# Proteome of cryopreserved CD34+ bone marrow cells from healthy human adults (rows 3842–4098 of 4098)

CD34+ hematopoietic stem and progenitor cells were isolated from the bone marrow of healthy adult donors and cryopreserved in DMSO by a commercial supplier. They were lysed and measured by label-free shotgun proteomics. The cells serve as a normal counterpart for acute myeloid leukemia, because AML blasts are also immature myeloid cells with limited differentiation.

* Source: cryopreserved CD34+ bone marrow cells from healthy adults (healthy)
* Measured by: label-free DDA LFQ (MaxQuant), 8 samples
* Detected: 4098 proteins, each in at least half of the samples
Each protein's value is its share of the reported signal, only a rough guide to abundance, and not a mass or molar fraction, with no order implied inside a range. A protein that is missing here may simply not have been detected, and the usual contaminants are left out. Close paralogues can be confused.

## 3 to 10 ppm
Symbol	Name
ABT1	Activator of basal transcription 1
MPHOSPH6	M-phase phosphoprotein 6
SAAL1	Protein SAAL1
SDF2	Stromal cell-derived factor 2

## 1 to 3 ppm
Gene	Protein name
ACOT1	Acyl-coenzyme A thioesterase 1
AFG2A	ATPase family gene 2 protein homolog A
AGPAT2	1-acyl-sn-glycerol-3-phosphate acyltransferase beta
AHSG	Alpha-2-HS-glycoprotein
AHSP	Alpha-hemoglobin-stabilizing protein
ALG3	Dol-P-Man:Man(5)GlcNAc(2)-PP-Dol alpha-1,3-mannosyltransferase
ALG8	Dolichyl pyrophosphate Glc1Man9GlcNAc2 alpha-1,3-glucosyltransferase
APOL2	Apolipoprotein L2
APP	Amyloid-beta precursor protein
ARFGEF2	Brefeldin A-inhibited guanine nucleotide-exchange protein 2
ARHGAP6	Rho GTPase-activating protein 6
ASAP2	Arf-GAP with SH3 domain, ANK repeat and PH domain-containing protein 2
ATF7	Cyclic AMP-dependent transcription factor ATF-7
ATP1B1	Sodium/potassium-transporting ATPase subunit beta-1
ATP8A1	Phospholipid-transporting ATPase IA
ATXN2	Ataxin-2
BECN1	Beclin-1
BNIP2	BCL2/adenovirus E1B 19 kDa protein-interacting protein 2
BSPRY	B box and SPRY domain-containing protein
C11orf98	Uncharacterized protein C11orf98
C3	Complement C3
CAAP1	Caspase activity and apoptosis inhibitor 1
CARD19	Caspase recruitment domain-containing protein 19
CASP4	Caspase-4
CBFA2T3	Protein CBFA2T3
CC2D1B	Coiled-coil and C2 domain-containing protein 1B
CD109	CD109 antigen
CD226	CD226 antigen
CD300A	CMRF35-like molecule 8
CD5L	CD5 antigen-like
CDK19/CDK8	Cyclin-dependent kinase 19
CDYL	Chromodomain Y-like protein
CEBPE	CCAAT/enhancer-binding protein epsilon
CEP41	Centrosomal protein of 41 kDa
CES1	Liver carboxylesterase 1
CFAP298	Cilia- and flagella-associated protein 298
CHMP3	Charged multivesicular body protein 3
CLGN	Calmegin
CLK3	Dual specificity protein kinase CLK3
CMTM6	CKLF-like MARVEL transmembrane domain-containing protein 6
COL6A1	Collagen alpha-1(VI) chain
COMMD6	COMM domain-containing protein 6
COPS7A	COP9 signalosome complex subunit 7a
CRIPT	Cysteine-rich PDZ-binding protein
CYBRD1	Plasma membrane ascorbate-dependent reductase CYBRD1
CYP2S1	Cytochrome P450 2S1
DACH1	Dachshund homolog 1
DAXX	Death domain-associated protein 6
DENND3	DENN domain-containing protein 3
DERPC	Decreased expression in renal and prostate cancer protein
DIP2B	Disco-interacting protein 2 homolog B
DIPK2A	Divergent protein kinase domain 2A
DMAC2L	ATP synthase subunit s, mitochondrial
DNAJC16	DnaJ homolog subfamily C member 16
DOCK7	Dedicator of cytokinesis protein 7
DPYSL3	Dihydropyrimidinase-related protein 3
DTNBP1	Dysbindin
DUSP12	Dual specificity protein phosphatase 12
EMC4	ER membrane protein complex subunit 4
ERCC4	DNA repair endonuclease XPF
ESF1	ESF1 homolog
EXD2	Exonuclease 3'-5' domain-containing protein 2
EXOC6	Exocyst complex component 6
F5	Coagulation factor V
F8A1	40-kDa huntingtin-associated protein
FAAH	Fatty-acid amide hydrolase 1
FAM3C	Protein FAM3C
FCN1	Ficolin-1
FHL3	Four and a half LIM domains protein 3
FNBP4	Formin-binding protein 4
FUT8	Alpha-(1,6)-fucosyltransferase
GALT	Galactose-1-phosphate uridylyltransferase
GBP1	Guanylate-binding protein 1
GFM2	Ribosome-releasing factor 2, mitochondrial
GGA1	ADP-ribosylation factor-binding protein GGA1
GNA15	Guanine nucleotide-binding protein subunit alpha-15
GOLM2	Protein GOLM2
GOLPH3L	Golgi phosphoprotein 3-like
GSE1	Genetic suppressor element 1
GTF3C6	General transcription factor 3C polypeptide 6
GUCY1A1	Guanylate cyclase soluble subunit alpha-1
HINT3	Adenosine 5'-monophosphoramidase HINT3
HMOX1	Heme oxygenase 1
ICMT	Protein-S-isoprenylcysteine O-methyltransferase
IFT27	Intraflagellar transport protein 27 homolog
IGFBP7	Insulin-like growth factor-binding protein 7
IMPACT	Protein IMPACT
INTS8	Integrator complex subunit 8
IRF9	Interferon regulatory factor 9
ISG15	Ubiquitin-like protein ISG15
ITPRIP	Inositol 1,4,5-trisphosphate receptor-interacting protein
KCMF1	E3 ubiquitin-protein ligase KCMF1
KCTD18	BTB/POZ domain-containing protein KCTD18
LGALS3	Galectin-3
LRMDA	Leucine-rich melanocyte differentiation-associated protein
LRRC41	Leucine-rich repeat-containing protein 41
LRRC57	Leucine-rich repeat-containing protein 57
LYRM4	LYR motif-containing protein 4
MAGED2	Melanoma-associated antigen D2
MCFD2	Multiple coagulation factor deficiency protein 2
MED12	Mediator of RNA polymerase II transcription subunit 12
MED14	Mediator of RNA polymerase II transcription subunit 14
MED25	Mediator of RNA polymerase II transcription subunit 25
MEFV	Pyrin
METTL1	tRNA (guanine-N(7)-)-methyltransferase
MIDEAS	Mitotic deacetylase-associated SANT domain protein
MKRN2	E3 ubiquitin-protein ligase makorin-2
MLLT1	Protein ENL
MRC1	Macrophage mannose receptor 1
MRPL34	Large ribosomal subunit protein bL34m
MRPL52	Large ribosomal subunit protein mL52
MRPS6	Small ribosomal subunit protein bS6m
MYEF2	Myelin expression factor 2
NCAPH2	Condensin-2 complex subunit H2
NCBP2	Nuclear cap-binding protein subunit 2
NCF4	Neutrophil cytosol factor 4
NECTIN2	Nectin-2
NFATC2	Nuclear factor of activated T-cells, cytoplasmic 2
NHERF2	Na(+)/H(+) exchange regulatory cofactor NHE-RF2
NID1	Nidogen-1
NOM1	Nucleolar MIF4G domain-containing protein 1
NR2C2AP	Nuclear receptor 2C2-associated protein
NRDE2	Nuclear exosome regulator NRDE2
NSD2	Histone-lysine N-methyltransferase NSD2
NSUN4	5-cytosine rRNA methyltransferase NSUN4
NT5C3A	Cytosolic 5'-nucleotidase 3A
NT5DC2	5'-nucleotidase domain-containing protein 2
NUMB	Protein numb homolog
NXT1	NTF2-related export protein 1
OARD1	ADP-ribose glycohydrolase OARD1
ORC5	Origin recognition complex subunit 5
OSBPL1A	Oxysterol-binding protein-related protein 1
OTULIN	Ubiquitin thioesterase otulin
OVCA2	Esterase OVCA2
PALM2AKAP2	PALM2-AKAP2 fusion protein
PARP12	Protein mono-ADP-ribosyltransferase PARP12
PDCL3	Phosducin-like protein 3
PDE6D	Retinal rod rhodopsin-sensitive cGMP 3',5'-cyclic phosphodiesterase subunit delta
PIEZO1	Piezo-type mechanosensitive ion channel component 1
PLEKHF2	Pleckstrin homology domain-containing family F member 2
PLS3	Plastin-3
PLSCR1	Phospholipid scramblase 1
POLR1F	DNA-directed RNA polymerase I subunit RPA43
POLR2F	DNA-directed RNA polymerases I, II, and III subunit RPABC2
POLR3E	DNA-directed RNA polymerase III subunit RPC5
PPP4R1	Serine/threonine-protein phosphatase 4 regulatory subunit 1
PRKAB1	5'-AMP-activated protein kinase subunit beta-1
PRNP	Major prion protein
PTEN	Phosphatidylinositol 3,4,5-trisphosphate 3-phosphatase and dual-specificity protein phosphatase PTEN
PTGR1	Prostaglandin reductase 1
PTPRE	Receptor-type tyrosine-protein phosphatase epsilon
PYCR3	Pyrroline-5-carboxylate reductase 3
RAB24	Ras-related protein Rab-24
RALGAPB	Ral GTPase-activating protein subunit beta
RASA3	Ras GTPase-activating protein 3
REL	Proto-oncogene c-Rel
RFX5	DNA-binding protein RFX5
RILPL2	RILP-like protein 2
RIPOR2	Rho family-interacting cell polarization regulator 2
RNF114	E3 ubiquitin-protein ligase RNF114
RNF13	E3 ubiquitin-protein ligase RNF13
RPF1	Ribosome production factor 1
RTN2	Reticulon-2
RUNX3	Runt-related transcription factor 3
S100P	Protein S100-P
SELENBP1	Methanethiol oxidase
SEMA4D	Semaphorin-4D
SERF2	Small EDRK-rich factor 2
SERINC1	Serine incorporator 1
SGF29	SAGA-associated factor 29
SH3BGRL2	SH3 domain-binding glutamic acid-rich-like protein 2
SHPK	Sedoheptulokinase
SHTN1	Shootin-1
SIRPA	Tyrosine-protein phosphatase non-receptor type substrate 1
SLC2A5	Solute carrier family 2, facilitated glucose transporter member 5
SLC30A1	Proton-coupled zinc antiporter SLC30A1
SLC39A3	Zinc transporter ZIP3
SLC44A2	Choline transporter-like protein 2
SLC7A5	Large neutral amino acids transporter small subunit 1
SMIM20	Small integral membrane protein 20
SNX18	Sorting nexin-18
SPEN	Msx2-interacting protein
STAU2	Double-stranded RNA-binding protein Staufen homolog 2
SUMF1	Formylglycine-generating enzyme
SUPT7L	STAGA complex 65 subunit gamma
SURF1	Surfeit locus protein 1
TAF9B	Transcription initiation factor TFIID subunit 9B
TBC1D10C	Carabin
TCF25	Ribosome quality control complex subunit TCF25
TESC	Calcineurin B homologous protein 3
TFAP4	Transcription factor AP-4
TGFB1I1	Transforming growth factor beta-1-induced transcript 1 protein
TGOLN2	Trans-Golgi network integral membrane protein 2
THG1L	Probable tRNA(His) guanylyltransferase
TIMM10	Mitochondrial import inner membrane translocase subunit Tim10
TIMMDC1	Complex I assembly factor TIMMDC1, mitochondrial
TM7SF3	Transmembrane 7 superfamily member 3
TMEM38B	Trimeric intracellular cation channel type B
TMF1	TATA element modulatory factor
TPSAB1/TPSB2	Tryptase alpha/beta-1
TRAPPC10	Trafficking protein particle complex subunit 10
TRIP11	Thyroid receptor-interacting protein 11
TRIP13	Pachytene checkpoint protein 2 homolog
TRIP4	Activating signal cointegrator 1
TRIP6	Thyroid receptor-interacting protein 6
TSPAN13	Tetraspanin-13
TSR2	Pre-rRNA-processing protein TSR2 homolog
TTC4	Tetratricopeptide repeat protein 4
TUBA8	Tubulin alpha-8 chain
TXNDC9	Thioredoxin domain-containing protein 9
UBAP2	Ubiquitin-associated protein 2
UFSP2	Ufm1-specific protease 2
UGCG	Ceramide glucosyltransferase
USP9Y	Ubiquitin carboxyl-terminal hydrolase 9Y
UTP11	Probable U3 small nucleolar RNA-associated protein 11
UTY	Histone demethylase UTY
VAV3	Guanine nucleotide exchange factor VAV3
VEZF1	Vascular endothelial zinc finger 1
VPS37B	Vacuolar protein sorting-associated protein 37B
VPS52	Vacuolar protein sorting-associated protein 52 homolog
VRK3	Serine/threonine-protein kinase VRK3
WASHC3	WASH complex subunit 3
WDFY4	WD repeat- and FYVE domain-containing protein 4
WDR74	WD repeat-containing protein 74
ZMYM2	Zinc finger MYM-type protein 2
ZNF143/ZNF76	Zinc finger protein 143
ZSCAN26	Zinc finger and SCAN domain-containing protein 26

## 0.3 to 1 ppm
Gene name	Protein
ACSM3	Acyl-coenzyme A synthetase ACSM3, mitochondrial
ADCY7	Adenylate cyclase type 7
ADGRG1	Adhesion G-protein coupled receptor G1
ARR3	Arrestin-C
CD33	Myeloid cell surface antigen CD33
CNRIP1	CB1 cannabinoid receptor-interacting protein 1
ENG	Endoglin
FBN1	Fibrillin-1
FDX2	Ferredoxin-2, mitochondrial
FYB1	FYN-binding protein 1
GATM	Glycine amidinotransferase, mitochondrial
MMP9	Matrix metalloproteinase-9
NCK2	Cytoplasmic protein NCK2
OTULINL	Inactive ubiquitin thioesterase OTULINL
POLR3D	DNA-directed RNA polymerase III subunit RPC4
RBFA	Putative ribosome-binding factor A, mitochondrial
RENBP	N-acylglucosamine 2-epimerase
ROMO1	Reactive oxygen species modulator 1
S100A12	Protein S100-A12
SLC16A3	Monocarboxylate transporter 4
STAP1	Signal-transducing adaptor protein 1
TAL1	T-cell acute lymphocytic leukemia protein 1
TMEM164	Transmembrane protein 164
TPST2	Protein-tyrosine sulfotransferase 2
WRAP53	Telomerase Cajal body protein 1
ZAP70	Tyrosine-protein kinase ZAP-70